## Putative nucleolar RNA binding protein (C4B63_26g214), Trypanosoma cruzi

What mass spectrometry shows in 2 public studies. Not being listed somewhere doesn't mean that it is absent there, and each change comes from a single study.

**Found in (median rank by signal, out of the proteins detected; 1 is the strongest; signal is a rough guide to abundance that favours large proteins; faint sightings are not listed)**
  cultured cells (Trypanosoma cruzi with Rattus norvegicus)  no. 170 of 3100 (1 study)
  cultured cells  no. 240 of 3200 (1 study)

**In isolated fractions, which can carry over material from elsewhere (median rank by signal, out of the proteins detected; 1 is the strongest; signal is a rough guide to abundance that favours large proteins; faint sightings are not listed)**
  cultured cells, soluble fraction  no. 450 of 2000 (1 study)

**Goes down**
  metacyclic trypomastigotes vs epimastigotes — Trypanosoma cruzi Sylvio X10 metacyclic trypomastigotes purified from culture vs Trypanosoma cruzi Sylvio X10 epimastigotes from axenic culture — 1.5-fold (n=4)